# Oxylipin profile of right lung tissue from control rhesus monkeys

Right lung was taken from healthy rhesus monkeys serving as controls in a study of inhaled statins. Statins inhibit HMG-CoA reductase in the mevalonate pathway. A targeted LC-MS/MS panel measured oxylipins, the oxidized derivatives of polyunsaturated fatty acids that act as lipid mediators of inflammation and its resolution.

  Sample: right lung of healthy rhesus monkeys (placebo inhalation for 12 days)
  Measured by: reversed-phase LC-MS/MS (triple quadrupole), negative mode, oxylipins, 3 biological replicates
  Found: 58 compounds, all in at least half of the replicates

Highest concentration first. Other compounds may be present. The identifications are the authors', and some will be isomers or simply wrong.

  12-HETE
  13-HODE
  14-HDoHE
  15-HETE
  12-HEPE
  13-HOTrE
  17-HDoHE
  15-HEPE
  PGD2
  9,12,13-TriHOME
  8-HETE
  13-KODE
  PGE2
  8,15-DiHETE
  9,10-Epoxystearic acid
  9-HODE
  9-KODE
  11-HETE
  PGF2a
  17,18-DiHETE
  20-HETE
  6-trans-LTB4
  15-KETE
  LXA4
  12(13)-Ep-9-KODE
  10-Nitrooleic acid
  TXB2
  5-HETE
  9(10)-EpOME
  12(13)-EpOME
  9-HEPE
  9-HETE
  PGE1
  15-keto-PGE2
  5,15-DiHETE
  9,10-DiHOME
  14(15)-EpETrE
  15-deoxy-PGJ2
  15,16-DiHODE
  8(9)-EpETrE
  6-keto-PGF1a
  PGE3
  5-KETE
  11(12)-EpETrE
  19,20-DiHDPA
  12,13-DiHOME
  9(10)-EpODE
  14,15-DiHETrE
  4-HDoHE
  5-HEPE
  15(16)-EpODE
  8,9-DiHETrE
  19(20)-EpDPE
  11,12-DiHETrE
  5,6-DiHETrE
  9-HOTrE
  12(13)-EpODE
  9,10-DiHODE

Lipoxygenase products lead the measured oxylipins. 12-HETE comes first and 13-HODE second, and the monohydroxy DHA product 14-HDoHE ranks third, with 17-HDoHE further down. Some of the 12-HETE may come from platelets in the blood that perfuses lung tissue.